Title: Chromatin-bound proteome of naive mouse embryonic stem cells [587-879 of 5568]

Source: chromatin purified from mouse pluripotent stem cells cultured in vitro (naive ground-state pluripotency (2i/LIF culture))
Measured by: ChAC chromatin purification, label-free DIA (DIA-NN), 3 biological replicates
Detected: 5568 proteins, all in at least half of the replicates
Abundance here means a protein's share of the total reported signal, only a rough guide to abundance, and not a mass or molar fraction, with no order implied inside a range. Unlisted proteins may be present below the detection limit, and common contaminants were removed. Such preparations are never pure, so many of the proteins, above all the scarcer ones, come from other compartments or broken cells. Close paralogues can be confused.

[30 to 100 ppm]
gene	protein id	name	annotated in
2310022A10Rik	G5E8E3	RIKEN cDNA 2310022A10 gene	
Aaas	P58742	Aladin	nucleus and nuclear pore complex
Abce1	P61222	ATP-binding cassette sub-family E member 1	cytoplasm and mitochondrion
Abcf1	Q6P542	ATP-binding cassette sub-family F member 1	cytoplasm and nucleus
Acly	Q91V92	ATP-citrate synthase	cytoplasm and cytosol
Actn4	P57780	Alpha-actinin-4	nucleus and cytoplasm
Adnp	Q9Z103	Activity-dependent neuroprotector homeobox protein	nucleus and chromosome
Aen	Q9CZI9	Apoptosis-enhancing nuclease	nucleus and nucleolus
Ahdc1	Q6PAL7	Transcription factor Gibbin	nucleus and chromosome
Aldh18a1	Q9Z110	Delta-1-pyrroline-5-carboxylate synthase	mitochondrion
Anp32a	O35381	Acidic leucine-rich nuclear phosphoprotein 32 family member A	nucleus and cytoplasm
Ap2a2	P17427	AP-2 complex subunit alpha-2	cell membrane and membrane
Ap2b1	Q9DBG3	AP-2 complex subunit beta	cell membrane and membrane
Ap2s1	P62743	AP-2 complex subunit sigma	cell membrane and membrane
Api5	O35841	Apoptosis inhibitor 5	nucleus and cytoplasm
Apobec3	Q99J72	DNA dC->dU-editing enzyme APOBEC-3	cytoplasm
Aqr	Q8CFQ3	RNA helicase aquarius	nucleus and nucleoplasm
Arid1a	A2BH40	AT-rich interactive domain-containing protein 1A	nucleus
Ash2l	Q91X20	Set1/Ash2 histone methyltransferase complex subunit ASH2	nucleus
Asns	Q61024	Asparagine synthetase [glutamine-hydrolyzing]	
Asph	Q8BSY0	Aspartyl/asparaginyl beta-hydroxylase	endoplasmic reticulum and sarcoplasmic reticulum membrane
Atad2	Q8CDM1	ATPase family AAA domain-containing protein 2	nucleus
Atad3a	Q925I1	ATPase family AAA domain-containing protein 3A	mitochondrion
Atg13	Q91YI1	Autophagy-related protein 13	cytoplasm and cytosol
Atxn2l	Q7TQH0	Ataxin-2-like protein	membrane and cytoplasm
Aurkb	O70126	Aurora kinase B	nucleus and chromosome
Bcas2	Q9D287	Pre-mRNA-splicing factor SPF27	nucleus and nucleolus
Bclaf3	A2AG58	BCLAF1 and THRAP3 family member 3	mitochondrion
Bend3	Q6PAL0	BEN domain-containing protein 3	nucleus and nucleolus
Brd4	Q9ESU6	Bromodomain-containing protein 4	nucleus and chromosome
Brpf1	B2RRD7	Peregrin	nucleus and chromosome
Cald1	E9QA16	Caldesmon 1	
Cbx1	P83917	Chromobox protein homolog 1	nucleus
Ccar1	Q8CH18	Cell division cycle and apoptosis regulator protein 1	cytoplasm and perinuclear region
Ccar2	Q8VDP4	Cell cycle and apoptosis regulator protein 2	nucleus and cytoplasm
Ccdc137	Q8R0K4	Coiled-coil domain-containing protein 137	chromosome
Ccdc8	D3YZV8	Coiled-coil domain-containing protein 8 homolog	cytoplasm and cytoskeleton
Cct2	P80314	T-complex protein 1 subunit beta	cytoplasm
Cct4	P80315	T-complex protein 1 subunit delta	cytoplasm and melanosome
Cct5	P80316	T-complex protein 1 subunit epsilon	cytoplasm and cytoskeleton
Cct6a	P80317	T-complex protein 1 subunit zeta	cytoplasm
Cd2bp2	Q9CWK3	CD2 antigen cytoplasmic tail-binding protein 2	cytoplasm and nucleus
Cdc40	Q9DC48	Pre-mRNA-processing factor 17	nucleus
Cdca5	Q9CPY3	Sororin	nucleus and chromosome
Cdk5rap2	Q8K389	CDK5 regulatory subunit-associated protein 2	cytoplasm and cytoskeleton
Cenpc	P49452	Centromere protein C	nucleus and chromosome
Champ1	Q8K327	Chromosome alignment-maintaining phosphoprotein 1	nucleus and chromosome
Ckap2	Q3V1H1	Cytoskeleton-associated protein 2	cytoplasm and cytoskeleton
Cmss1	Q9CZT6	Protein CMSS1	
Coq6	Q8R1S0	Ubiquinone biosynthesis monooxygenase COQ6, mitochondrial	mitochondrion and Golgi
Cpsf3	Q9QXK7	Cleavage and polyadenylation specificity factor subunit 3	nucleus
Cpsf4	Q8BQZ5	Cleavage and polyadenylation specificity factor subunit 4	nucleus
Cs	Q9CZU6	Citrate synthase, mitochondrial	mitochondrion
Cse1l	Q9ERK4	Exportin-2	cytoplasm and nucleus
Cstf1	Q99LC2	Cleavage stimulation factor subunit 1	nucleus
Ctdspl2	Q8BG15	CTD small phosphatase-like protein 2	
Cwc15	Q9JHS9	Spliceosome-associated protein CWC15 homolog	nucleus
Dcp2	Q9CYC6	m7GpppN-mRNA hydrolase	cytoplasm and p-body
Ddias	Q6NZG4	DNA damage-induced apoptosis suppressor protein	cytoplasm and nucleus
Ddx1	Q91VR5	ATP-dependent RNA helicase DDX1	nucleus and cytoplasm
Ddx41	Q91VN6	Probable ATP-dependent RNA helicase DDX41	nucleus and cytoplasm
Ddx46	Q569Z5	Probable ATP-dependent RNA helicase DDX46	nucleus and cajal body
Ddx49	Q4FZF3	Probable ATP-dependent RNA helicase DDX49	nucleus and nucleolus
Ddx50	Q99MJ9	ATP-dependent RNA helicase DDX50	nucleus and nucleolus
Dhx33	Q80VY9	ATP-dependent RNA helicase DHX33	nucleus and nucleolus
Dimt1	Q9D0D4	Dimethyladenosine transferase	nucleus and nucleoplasm
Dnaja1	P63037	DnaJ homolog subfamily A member 1	membrane and cytoplasm
Dnaja2	Q9QYJ0	DnaJ homolog subfamily A member 2	membrane
Dpf2	Q61103	Zinc finger protein ubi-d4	nucleus and cytoplasm
Eed	Q921E6	Polycomb protein EED	nucleus and chromosome
Eef1b	O70251	Elongation factor 1-beta	
Eef2	P58252	Elongation factor 2	cytoplasm and nucleus
Ehmt1	Q5DW34	Histone-lysine N-methyltransferase EHMT1	nucleus and chromosome
Eif2s1	Q6ZWX6	Eukaryotic translation initiation factor 2 subunit 1	cytoplasm and stress granule
Eif2s3x	Q9Z0N1	Eukaryotic translation initiation factor 2 subunit 3, X-linked	cytoplasm and cytosol
Eif3a	P23116	Eukaryotic translation initiation factor 3 subunit A	cytoplasm and cytoskeleton
Eif3c	Q8R1B4	Eukaryotic translation initiation factor 3 subunit C	cytoplasm
Eif4g1	Q6NZJ6	Eukaryotic translation initiation factor 4 gamma 1	cytoplasm and nucleus
Elp1	Q7TT37	Elongator complex protein 1	cytoplasm and nucleus
Eml6	Q5SQM0	Echinoderm microtubule-associated protein-like 6	cytoplasm and cytoskeleton
Eny2	Q9JIX0	Transcription and mRNA export factor ENY2	nucleus and nucleoplasm
Exosc10	P56960	Exosome complex component 10	cytoplasm and nucleus
Ezh2	Q61188	Histone-lysine N-methyltransferase EZH2	nucleus and chromosome
Fcf1	Q9CTH6	rRNA-processing protein FCF1 homolog	nucleus and nucleolus
Flna	Q8BTM8	Filamin-A	cytoplasm and cell cortex
Fmr1	P35922	Fragile X messenger ribonucleoprotein 1	cytoplasm and cytoplasmic ribonucleoprotein granule
Fn1	P11276	Fibronectin	secreted and extracellular space
Gcn1	E9PVA8	Stalled ribosome sensor GCN1	cytoplasm
Gle1	Q8R322	mRNA export factor GLE1	nucleus and cytoplasm
Gm49416	A0A087WRC2	Predicted gene, 49416	
Gpatch4	Q3TFK5	G patch domain-containing protein 4	
Grwd1	Q810D6	Glutamate-rich WD repeat-containing protein 1	nucleus and nucleolus
H1f10	Q80ZM5	H1 histone family, member X	
Hcfc1	Q61191	Host cell factor 1	nucleus and cytoplasm
Hnrnph2	P70333	Heterogeneous nuclear ribonucleoprotein H2	nucleus and nucleoplasm
Hsd17b4	P51660	Peroxisomal multifunctional enzyme type 2	peroxisome
Hspa5	P20029	Endoplasmic reticulum chaperone BiP	endoplasmic reticulum and melanosome
Hspb1	P14602	Heat shock protein beta-1	cytoplasm and nucleus
Hspd1	P63038	60 kDa heat shock protein, mitochondrial	mitochondrion
Ing5	Q9D8Y8	Inhibitor of growth protein 5	nucleus and chromosome
Ints1	Q6P4S8	Integrator complex subunit 1	nucleus
Isg20l2	Q3U1G5	Interferon-stimulated 20 kDa exonuclease-like 2	nucleus and nucleolus
Isy1	Q69ZQ2	Pre-mRNA-splicing factor ISY1 homolog	nucleus
Iws1	Q8C1D8	Protein IWS1 homolog	nucleus
Jade1	Q6ZPI0	Protein Jade-1	nucleus and chromosome
Jup	Q02257	Junction plakoglobin	cell junction and adherens junction
Kat6b	Q8BRB7	Histone acetyltransferase KAT6B	nucleus
Kat7	Q5SVQ0	Histone acetyltransferase KAT7	nucleus and chromosome
Kdm2a	P59997	Lysine-specific demethylase 2A	nucleus and nucleoplasm
Kif23	E9Q5G3	Kinesin-like protein KIF23	nucleus and cytoplasm
Kif2a	P28740	Kinesin-like protein KIF2A	cytoplasm and cytoskeleton
Kif2c	Q922S8	Kinesin-like protein KIF2C	cytoplasm and cytoskeleton
Kif4	P33174	Chromosome-associated kinesin KIF4	nucleus and chromosome
Kri1	Q8VDQ9	Protein KRI1 homolog	
Krt8	P11679	Keratin, type II cytoskeletal 8	cytoplasm and nucleus
Larp1	Q6ZQ58	La-related protein 1	cytoplasm and cytoplasmic granule
Larp4	Q8BWW4	La-related protein 4	cytoplasm and stress granule
Larp7	Q05CL8	La-related protein 7	nucleus and nucleoplasm
Las1l	A2BE28	Ribosomal biogenesis protein LAS1L	nucleus and nucleolus
Lemd3	Q9WU40	Inner nuclear membrane protein Man1	nucleus
Lig3	P97386	DNA ligase 3	nucleus
Lima1	Q9ERG0	LIM domain and actin-binding protein 1	cytoplasm and cell junction
Lire1	P11260	LINE-1 retrotransposable element ORF1 protein	nucleus and nucleolus
LRWD1	Q8BUI3	Leucine-rich repeat and WD repeat-containing protein 1	nucleus and chromosome
Lsg1	Q3UM18	Large subunit GTPase 1 homolog	cytoplasm and endoplasmic reticulum
Lsm2	O35900	U6 snRNA-associated Sm-like protein LSm2	nucleus
Luc7l	Q9CYI4	Putative RNA-binding protein Luc7-like 1	
Luc7l2	Q7TNC4	Putative RNA-binding protein Luc7-like 2	nucleus and nucleoplasm
Map1a	Q9QYR6	Microtubule-associated protein 1A	cytoplasm and cytoskeleton
Mcm3ap	Q9WUU9	Germinal-center associated nuclear protein	cytoplasm and nucleus
Meaf6	Q2VPQ9	Chromatin modification-related protein MEAF6	nucleus and nucleolus
Mif	P34884	Macrophage migration inhibitory factor	secreted and cytoplasm
Mlec	Q6ZQI3	Malectin	endoplasmic reticulum
Mphosph8	Q3TYA6	M-phase phosphoprotein 8	nucleus and chromosome
Mta1	Q8K4B0	Metastasis-associated protein MTA1	nucleus and cytoplasm
Mta3	Q924K8	Metastasis-associated protein MTA3	nucleus and cytoplasm
Mtf2	Q02395	Metal-response element-binding transcription factor 2	nucleus
Mthfd1l	Q3V3R1	Monofunctional C1-tetrahydrofolate synthase, mitochondrial	mitochondrion
Myh9	Q8VDD5	Myosin-9	cytoplasm and cytoskeleton
Nasp	Q99MD9	Nuclear autoantigenic sperm protein	cytoplasm and nucleus
Ncapd2	Q8K2Z4	Condensin complex subunit 1	nucleus and cytoplasm
Ncbp3	Q8BZR9	Nuclear cap-binding protein subunit 3	nucleus and cytoplasm
Ncoa5	Q91W39	Nuclear receptor coactivator 5	nucleus
Ndufa4	Q62425	Cytochrome c oxidase subunit NDUFA4	mitochondrion
Nes	Q6P5H2	Nestin	
Nol9	Q3TZX8	Polynucleotide 5'-hydroxyl-kinase NOL9	nucleus and nucleolus
Nomo1	Q6GQT9	BOS complex subunit NOMO1	endoplasmic reticulum
Nop9	Q8BMC4	Nucleolar protein 9	
Nr0b1	Q61066	Nuclear receptor subfamily 0 group B member 1	nucleus and cytoplasm
Nsd1	O88491	Histone-lysine N-methyltransferase, H3 lysine-36 specific	nucleus and chromosome
Nup160	Q9Z0W3	Nuclear pore complex protein Nup160	nucleus and nuclear pore complex
Nup188	Q6ZQH8	Nucleoporin NUP188	nucleus and nuclear pore complex
Nup37	Q9CWU9	Nucleoporin Nup37	chromosome and centromere
Nup43	P59235	Nucleoporin Nup43	chromosome and centromere
Nup58	Q8R332	Nucleoporin p58/p45	nucleus and nuclear pore complex
Ogt	Q8CGY8	UDP-N-acetylglucosamine--peptide N-acetylglucosaminyltransferase 110 kDa subunit	cytoplasm and nucleus
Orc3	Q9JK30	Origin recognition complex subunit 3	nucleus and chromosome
Orc4	O88708	Origin recognition complex subunit 4	nucleus
Orc5	Q9WUV0	Origin recognition complex subunit 5	nucleus and chromosome
Pa2g4	P50580	Proliferation-associated protein 2G4	cytoplasm and nucleus
Pabpc4	A3KFU5	Polyadenylate-binding protein	
Parn	Q8VDG3	Poly(A)-specific ribonuclease PARN	nucleus and cytoplasm
Parp2	O88554	Poly [ADP-ribose] polymerase 2	nucleus and chromosome
Paxbp1	P58501	PAX3- and PAX7-binding protein 1	nucleus
Pbrm1	Q8BSQ9	Protein polybromo-1	nucleus
Pcnt	P48725	Pericentrin	cytoplasm and cytoskeleton
Pds5a	Q6A026	Sister chromatid cohesion protein PDS5 homolog A	nucleus
Pelp1	Q9DBD5	Proline-, glutamic acid- and leucine-rich protein 1	nucleus and nucleolus
Pgam1	Q9DBJ1	Phosphoglycerate mutase 1	
Phb1	P67778	Prohibitin 1	mitochondrion and nucleus
Phf3	B2RQG2	PHD finger protein 3	
Phf5a	P83870	PHD finger-like domain-containing protein 5A	nucleus
Phip	Q8VDD9	PH-interacting protein	nucleus
Pinx1	Q9CZX5	PIN2/TERF1-interacting telomerase inhibitor 1	nucleus and nucleolus
Pkm	P52480	Pyruvate kinase PKM	cytoplasm and nucleus
Polr1b	P70700	DNA-directed RNA polymerase I subunit RPA2	nucleus and nucleolus
Polr1e	Q8K202	DNA-directed RNA polymerase I subunit RPA49	nucleus and nucleolus
Polr2c	P97760	DNA-directed RNA polymerase II subunit RPB3	nucleus
Polr2e	Q80UW8	DNA-directed RNA polymerases I, II, and III subunit RPABC1	nucleus and nucleolus
Pom121	Q8K3Z9	Nuclear envelope pore membrane protein POM 121	nucleus and nuclear pore complex
Pop1	Q9D4G5	Processing of precursor 1, ribonuclease P/MRP family, (S. cerevisiae)	
Ppie	Q9QZH3	Peptidyl-prolyl cis-trans isomerase E	nucleus
Ppil1	Q9D0W5	Peptidyl-prolyl cis-trans isomerase-like 1	nucleus
Ppp2r1a	Q76MZ3	Serine/threonine-protein phosphatase 2A 65 kDa regulatory subunit A alpha isoform	cytoplasm and nucleus
Prdx4	O08807	Peroxiredoxin-4	cytoplasm and endoplasmic reticulum
Prp4k	Q61136	Serine/threonine-protein kinase PRP4 homolog	nucleus and chromosome
Prpf38a	Q4FK66	Pre-mRNA-splicing factor 38A	nucleus
Psrc1	Q9D0P7	Proline/serine-rich coiled-coil protein 1	cytoplasm and cytoskeleton
Ptbp3	Q8BHD7	Polypyrimidine tract-binding protein 3	
Ptges3	Q9R0Q7	Prostaglandin E synthase 3	cytoplasm
Pura	P42669	Transcriptional activator protein Pur-alpha	nucleus
Pwp1	Q99LL5	Periodic tryptophan protein 1 homolog	nucleus and nucleolus
Qki	Q9QYS9	KH domain-containing RNA-binding protein QKI	cytoplasm and nucleus
Racgap1	Q9WVM1	Rac GTPase-activating protein 1	nucleus and cytoplasm
Rai14	Q9EP71	Ankycorbin	cytoplasm and cytoskeleton
Raver1	Q9CW46	Ribonucleoprotein PTB-binding 1	nucleus and cytoplasm
Rbbp6	P97868	E3 ubiquitin-protein ligase RBBP6	nucleus and nucleolus
Rbm26	Q6NZN0	RNA-binding protein 26	
Rbm42	Q91V81	RNA-binding protein 42	nucleus and cytoplasm
Rbm5	Q91YE7	RNA-binding protein 5	nucleus
Rbpms	Q9WVB0	RNA-binding protein with multiple splicing	nucleus and cytoplasm
Recql5	Q8VID5	ATP-dependent DNA helicase Q5	nucleus and nucleoplasm
Rfc1	P35601	Replication factor C subunit 1	nucleus
Rfc2	Q9WUK4	Replication factor C subunit 2	nucleus
Rfc3	Q8R323	Replication factor C subunit 3	nucleus
Rfc4	Q99J62	Replication factor C subunit 4	nucleus
Rfc5	Q9D0F6	Replication factor C subunit 5	nucleus
Riox1	Q9JJF3	Ribosomal oxygenase 1	nucleus and nucleolus
Rnf2	Q9CQJ4	E3 ubiquitin-protein ligase RING2	nucleus and cytoplasm
Rpa1	Q8VEE4	Replication protein A 70 kDa DNA-binding subunit	nucleus and pml body
Rpl22l1	Q9D7S7	Ribosomal protein eL22-like 1	
Rpl37	Q9D823	Large ribosomal subunit protein eL37	cytoplasm
Rpn2	Q9DBG6	Dolichyl-diphosphooligosaccharide--protein glycosyltransferase subunit 2	endoplasmic reticulum
Rprd1b	Q9CSU0	Regulation of nuclear pre-mRNA domain-containing protein 1B	nucleus
Rps28	P62858	Small ribosomal subunit protein eS28	cytoplasm and cytosol
Rsf1	E9PWW9	Remodeling and spacing factor 1	
Safb2	Q80YR5	Scaffold attachment factor B2	cytoplasm and nucleus
Scaf11	E9PZM7	SR-related CTD-associated factor 11	
Scrib	Q80U72	Protein scribble homolog	cell membrane and cell junction
Sdad1	Q80UZ2	Protein SDA1 homolog	nucleus and nucleolus
Sec61a1	P61620	Protein transport protein Sec61 subunit alpha isoform 1	endoplasmic reticulum
Senp1	P59110	Sentrin-specific protease 1	nucleus and cytoplasm
Senp3	Q9EP97	Sentrin-specific protease 3	nucleus and nucleolus
Septin7	O55131	Septin-7	cytoplasm and chromosome
Setd2	E9Q5F9	Histone-lysine N-methyltransferase SETD2	nucleus and chromosome
Sf3a2	Q62203	Splicing factor 3A subunit 2	nucleus
Sf3b4	Q8QZY9	Splicing factor 3B subunit 4	nucleus
Sf3b5	Q923D4	Splicing factor 3B subunit 5	nucleus
Sfswap	Q3USH5	Splicing factor, suppressor of white-apricot homolog	nucleus
Sgpl1	Q8R0X7	Sphingosine-1-phosphate lyase 1	endoplasmic reticulum
Shank3	Q4ACU6	SH3 and multiple ankyrin repeat domains protein 3	cytoplasm and synapse
Sin3a	Q60520	Paired amphipathic helix protein Sin3a	nucleus and nucleolus
Slc25a3	Q8VEM8	Solute carrier family 25 member 3	mitochondrion
Sltm	Q8CH25	SAFB-like transcription modulator	nucleus
Smarcb1	Q9Z0H3	SWI/SNF-related matrix-associated actin-dependent regulator of chromatin subfamily B member 1	nucleus
Smc4	Q8CG47	Structural maintenance of chromosomes protein 4	nucleus and cytoplasm
Smchd1	Q6P5D8	Structural maintenance of chromosomes flexible hinge domain-containing protein 1	chromosome
Smndc1	Q8BGT7	Survival of motor neuron-related-splicing factor 30	nucleus and cajal body
Snd1	Q78PY7	Staphylococcal nuclease domain-containing protein 1	cytoplasm and nucleus
Snrpb2	Q9CQI7	U2 small nuclear ribonucleoprotein B''	nucleus
Snrpg	P62309	Small nuclear ribonucleoprotein G	cytoplasm and cytosol
Spcs2	Q9CYN2	Signal peptidase complex subunit 2	endoplasmic reticulum
Spice1	Q8C804	Spindle and centriole-associated protein 1	cytoplasm and cytoskeleton
Srbd1	Q497V5	S1 RNA-binding domain-containing protein 1	
Srsf4	Q8VE97	Serine/arginine-rich splicing factor 4	nucleus
Ssrp1	Q08943	FACT complex subunit SSRP1	nucleus and chromosome
Stag1	Q9D3E6	Cohesin subunit SA-1	nucleus and chromosome
Strbp	Q91WM1	Spermatid perinuclear RNA-binding protein	cytoplasm and cytoskeleton
Stt3a	P46978	Dolichyl-diphosphooligosaccharide--protein glycosyltransferase subunit STT3A	endoplasmic reticulum
Sub1	P11031	Activated RNA polymerase II transcriptional coactivator p15	nucleus
Supt5h	O55201	Transcription elongation factor SPT5	nucleus
Suz12	Q80U70	Polycomb protein Suz12	nucleus and chromosome
Syf2	Q9D198	Pre-mRNA-splicing factor SYF2	nucleus
Sympk	Q80X82	Symplekin	cytoplasm and cytoskeleton
Tcerg1	Q8CGF7	Transcription elongation regulator 1	nucleus
Tdh	Q8K3F7	L-threonine 3-dehydrogenase, mitochondrial	mitochondrion
Terf1	P70371	Telomeric repeat-binding factor 1	nucleus and chromosome
Tex10	Q3URQ0	Testis-expressed protein 10	nucleus and nucleolus
Tfam	P40630	Transcription factor A, mitochondrial	mitochondrion and nucleus
Thoc5	Q8BKT7	THO complex subunit 5 homolog	nucleus and cytoplasm
Tjp1	P39447	Tight junction protein 1	cell membrane and cell junction
Tmem131	O70472	Transmembrane protein 131	membrane
Tmem209	Q8BRG8	Transmembrane protein 209	membrane and nucleus
Tmem214	Q8BM55	Transmembrane protein 214	endoplasmic reticulum
Tnrc18	Q80WC3	Trinucleotide repeat-containing gene 18 protein	
Top2b	Q64511	DNA topoisomerase 2-beta	nucleus and nucleolus
Top3b	Q9Z321	DNA topoisomerase 3-beta-1	
Trh	Q62361	Pro-thyrotropin-releasing hormone	secreted
Trim71	Q1PSW8	E3 ubiquitin-protein ligase TRIM71	cytoplasm and p-body
Trrap	Q80YV3	Transformation/transcription domain-associated protein	nucleus
Upf1	Q9EPU0	Regulator of nonsense transcripts 1	cytoplasm and p-body
Usp10	P52479	Ubiquitin carboxyl-terminal hydrolase 10	cytoplasm and nucleus
Usp36	B1AQJ2	Ubiquitin carboxyl-terminal hydrolase 36	nucleus and nucleolus
Usp48	Q3V0C5	Ubiquitin carboxyl-terminal hydrolase 48	cytoplasm and nucleus
Wdr74	Q8VCG3	WD repeat-containing protein 74	nucleus and nucleolus
Wdr76	A6PWY4	WD repeat-containing protein 76	
Wdr82	Q8BFQ4	WD repeat-containing protein 82	nucleus and chromosome
Wtap	Q9ER69	Pre-mRNA-splicing regulator WTAP	nucleus and nucleoplasm
Ylpm1	Q9R0I7	YLP motif-containing protein 1	nucleus
Ythdc1	E9Q5K9	YTH domain-containing protein 1	nucleus
Ywhaz	P63101	14-3-3 protein zeta/delta	cytoplasm and melanosome
Zc3h11a	Q6NZF1	Zinc finger CCCH domain-containing protein 11A	nucleus
Zc3h13	E9Q784	Zinc finger CCCH domain-containing protein 13	nucleus and nucleoplasm
Zc3h14	Q8BJ05	Zinc finger CCCH domain-containing protein 14	nucleus
Zc3hc1	Q80YV2	Zinc finger C3HC-type protein 1	nucleus
Zcchc10	Q9CX48	Zinc finger CCHC domain-containing protein 10	
Zcchc8	Q9CYA6	Zinc finger CCHC domain-containing protein 8	nucleus and nucleoplasm
Zic2	Q62520	Zinc finger protein ZIC 2	nucleus and cytoplasm
Zmat2	Q9CPW7	Zinc finger matrin-type protein 2	nucleus
Znf219	Q6IQX8	Zinc finger protein 219	nucleus
Znf280c	Q6P3Y5	Zinc finger protein 280C	nucleus
Znf462	B1AWL2	Zinc finger protein 462	nucleus
Zscan10	Q3URR7	Zinc finger and SCAN domain-containing protein 10	nucleus